Title: AIRIM – AFG2-interacting ribosome maturation factor in Homo sapiens

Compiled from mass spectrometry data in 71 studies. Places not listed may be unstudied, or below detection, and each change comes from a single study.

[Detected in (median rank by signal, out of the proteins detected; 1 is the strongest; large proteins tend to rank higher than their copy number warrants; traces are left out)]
  SEM cells | no. 3000 of 8100 (1 study)
  LP-1 cells | no. 3500 of 8100 (1 study)
  OPM-2 cells | no. 3600 of 8100 (1 study)
  SNU-C5 cells | no. 4000 of 8000 (1 study)
  Jurkat cells | no. 3800 of 7400 (2 studies, 3400 to 4300)
  SNU-C5 cells (Homo sapiens with Escherichia coli) | no. 4300 of 9100 (1 study)
  embryonic stem cells | no. 3900 of 7200 (1 study)
  HT-1080 cells | no. 3800 of 6900 (2 studies, 3100 to 4600)
  sperm | no. 3900 of 6800 (2 studies, 3400 to 4400)
  A549 cells | no. 3900 of 6700 (2 studies, 3700 to 4100)
  NCI-H2030 cells | no. 3800 of 6200 (1 study)
  HEK293T cells | no. 4500 of 8000 (4 studies, 3900 to 7000)
  K562 cells | no. 4100 of 6600 (2 studies, 3800 to 4300)
  SK-MEL-2 cells | no. 4100 of 6600 (1 study)
  umbilical vein endothelial cells | no. 4100 of 6700 (1 study)
  PC-3 cells | no. 4200 of 7000 (2 studies, 4100 to 4300)
  prostate cancer cells | no. 5100 of 9600 (1 study)
  lymphoma cell lines | no. 5000 of 9100 (1 study)
  MM.1S cells | no. 4600 of 7600 (2 studies, 4400 to 4800)
  HEK293 cells | no. 4800 of 8200 (2 studies, 4600 to 5000)
  MIA PaCa-2 cells | no. 4900 of 8600 (1 study)
  cultured breast cell line | no. 4500 of 6900 (1 study)
  H460 cells | no. 4300 of 6500 (1 study)
  GP2d cells | no. 4400 of 6700 (1 study)
  AML cells | no. 4500 of 6600 (1 study)
  HCT116 cells | no. 4800 of 7200 (3 studies, 3600 to 4900)
  U2OS cells | no. 4900 of 7600 (3 studies, 4200 to 5100)
  A2780 cells | no. 4900 of 7600 (2 studies, 4800 to 5000)
  JJN-3 cells | no. 5400 of 8400 (1 study)
  HAP1 cells | no. 5100 of 7600 (5 studies, 4000 to 6400)
  Huh7 cells | no. 5900 of 9800 (3 studies, 4200 to 7500)
  LNCaP cells | no. 5300 of 7800 (2 studies, 4500 to 6100)
  LS180 cells | no. 6600 of 11000 (1 study)
  DLD-1 cells | no. 6100 of 9300 (2 studies, 6000 to 6100)
  NCI-H929 cells | no. 5900 of 8500 (1 study)
  MDA-MB-468 cells | no. 6800 of 11000 (1 study)
  SH-SY5Y cells | no. 6400 of 9400 (3 studies, 3800 to 6400)
  1321N1 cells | no. 7000 of 11000 (1 study)

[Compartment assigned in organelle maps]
  nucleus | Flp-In 293 cells
  cytosol | SGBS adipocytes

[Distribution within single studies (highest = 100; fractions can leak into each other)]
  SUM149PT cells 100, CAL-51 cells 84, HCC38 cells 84, HCC1419 cells 69, down to MCF7 cells 51

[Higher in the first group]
  narciclasine (24 h) vs DMSO, in human HMC3 microglial cells: 1.5x (n=3)
  heat shock (2 h recovery) vs mock shock, in NP-40-soluble proteins of human K562 cells: 1.4x (n=3)
  long-term estrogen-deprived (LTED) vs parental, both serum-starved and unstimulated, in human MCF7 breast cancer cells: 1.7x (n=3)
  10 µM TBBPS vs DMSO (8 days), in in vitro differentiated human SGBS adipocytes: 2x (n=4)

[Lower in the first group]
  vemurafenib (24 h) vs untreated, in human A375 melanoma cells: quantified only in untreated (n=3)
  gefitinib-resistant HCC827/GR vs parental HCC827, in human HCC827 lung adenocarcinoma cells: 1.8x (n=3)
  hypoxia (1% O2, 1 week) vs normoxia (21% O2), in human HEK293 wild-type cells: 2.7x (n=3)
  Ngn2-induced neurons (18 days) vs hiPSCs, in human hiPSC-derived Ngn2-induced neurons vs human hiPSCs: 4x (n=2)
  day 13 of differentiation vs day 0 iPSCs, in human Ff-I01 iPSCs differentiated into hepatocyte-like cells in 2D culture: 1.7x (n=3)
  day 21 of differentiation vs day 0 iPSCs, in human Ff-I01 iPSCs differentiated into hepatocyte-like cells in 2D culture: 1.9x (n=3)
  5 uM brequinar (24 h) vs DMSO, in human PaTu-8902 pancreatic cancer cells: 1.3x (n=3)
  retinoic acid in 10% FBS for 6 days vs undifferentiated, in human SH-SY5Y neuroblastoma cells: 2.1x (n=3)
  retinoic acid then retinoic acid plus TPA in 10% FBS for 6 days vs undifferentiated, in human SH-SY5Y neuroblastoma cells: 2.8x (n=3)

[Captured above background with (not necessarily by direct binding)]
  ADAR1 p110 wild-type bait vs GFP control bait, no interferon, in tagged-bait pull-downs from human Flp-In T-REx 293 cells: quantified only in p110 WT untreated (n=3)
  ADAR1 p110 wild-type bait vs GFP control bait, interferon treated, in tagged-bait pull-downs from human Flp-In T-REx 293 cells: quantified only in p110 WT IFN (n=3)
  ADAR1 p150 wild-type bait vs GFP control bait, interferon treated, in tagged-bait pull-downs from human Flp-In T-REx 293 cells: quantified only in p150 WT IFN (n=3)
  C1orf109-GFP pull-down vs untagged control, in anti-GFP pull-downs from human HCT116 cells: 15x (n=3)
  CINP-GFP pull-down vs untagged control, in anti-GFP pull-downs from human HCT116 cells: 17x (n=3)
  SPATA5-GFP pull-down vs untagged control, in anti-GFP pull-downs from human HCT116 cells: 35x (n=3)

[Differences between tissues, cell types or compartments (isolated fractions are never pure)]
  nucleus vs cytosol, resting cells, in Homo sapiens CD4+ T cells: 4x lower (n=3)
  membrane/organelle fraction vs cytosol, resting cells, in Homo sapiens CD4+ T cells: 2.5x lower (n=3)
  HepG2 cells vs PH5CH hepatocytes, in Homo sapiens: 3x lower (n=3)
  nucleus vs whole cell input, in human neural stem cells: 1.7x higher (n=4)